**mai-2 (ATPase inhibitor mai-2, mitochondrial), Caenorhabditis elegans**

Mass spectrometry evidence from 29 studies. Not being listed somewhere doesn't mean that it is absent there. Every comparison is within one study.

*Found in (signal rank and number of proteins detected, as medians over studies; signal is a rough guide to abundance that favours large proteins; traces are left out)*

- whole body [no. 210 of 4900 (6 studies, 28 to 890)]
- adult worm [no. 180 of 2100 (1 study)]
- young adult [no. 330 of 4900 (3 studies, 230 to 710)]
- germline [no. 130 of 720 (1 study)]
- intestine [no. 250 of 2100 (1 study)]
- whole organism [no. 340 of 3800 (7 studies, 45 to 1200)]
- dauer larva [no. 530 of 3100 (1 study)]
- gonad [no. 500 of 2500 (1 study)]
- larva [no. 640 of 3300 (1 study)]
- whole worm [no. 460 of 1400 (1 study)]
- whole animal [no. 840 of 4700 (4 studies, 210 to 2200)]
- L4 larva [no. 520 of 1700 (1 study)]
- embryo [no. 1300 of 1900 (1 study)]

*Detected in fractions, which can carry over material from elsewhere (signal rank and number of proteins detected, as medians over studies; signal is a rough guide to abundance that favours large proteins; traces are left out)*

- whole animal, polysomes [no. 190 of 2900 (1 study)]
- whole-animal lysate, soluble fraction [no. 430 of 4000 (1 study)]

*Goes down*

- single whole aged Caenorhabditis elegans worms | mobility class C vs mobility class B | 1.5x (n=10)
- insoluble fraction of lysate from non-synchronized hsp-17 deletion Caenorhabditis elegans heated at 37 °C | added Sip1 vs no added chaperone | 4.3x (n=4)
- whole adult C. elegans worms | day 15 vs day 1 of adulthood, wild type | 1.6x (n=4)
- whole wild-type Caenorhabditis elegans worms grown on E. coli | metformin (100 mM) vs untreated, in wild-type worms | 1.6x (n=3)

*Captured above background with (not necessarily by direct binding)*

- immunoprecipitates from wild-type Caenorhabditis elegans at day 5 of adulthood | anti-Lys48-linked polyubiquitin IP vs anti-FLAG control IP | 7.4x (n=3)
- streptavidin pull-downs from whole-worm lysates of Caenorhabditis elegans | SUTU-7::TurboID pull-down vs rab-3 promoter TurboID control pull-down | 7.4x (n=3)

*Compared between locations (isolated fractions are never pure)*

- Caenorhabditis elegans | gonad vs intestine, single-worm tissue | 3.1x lower (n=6)
- Caenorhabditis elegans | gonad vs intestine, tissue pooled from five worms | 3.5x lower (n=4)
- Caenorhabditis elegans | gonad vs intestine | 4x lower (n=3)